**Trypanosoma cruzi TCDM_02632, MORN repeat-containing protein 5 [V5BVX5]**

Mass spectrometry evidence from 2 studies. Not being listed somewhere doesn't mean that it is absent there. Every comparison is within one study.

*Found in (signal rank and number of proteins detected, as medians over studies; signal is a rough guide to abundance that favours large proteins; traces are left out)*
  cultured cells; rank 2000 of 3500 (2 studies, 1800 to 2100)

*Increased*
  Trypanosoma cruzi Sylvio X10 metacyclic trypomastigotes purified from culture vs Trypanosoma cruzi Sylvio X10 epimastigotes from axenic culture | metacyclic trypomastigotes vs epimastigotes | 1.8-fold (n=4)
  Trypanosoma cruzi Sylvio X10 cell culture-derived trypomastigotes from infected H9-C2 cardiomyocyte cultures vs Trypanosoma cruzi Sylvio X10 epimastigotes from axenic culture | cell-derived trypomastigotes vs epimastigotes | 2.6-fold (n=4)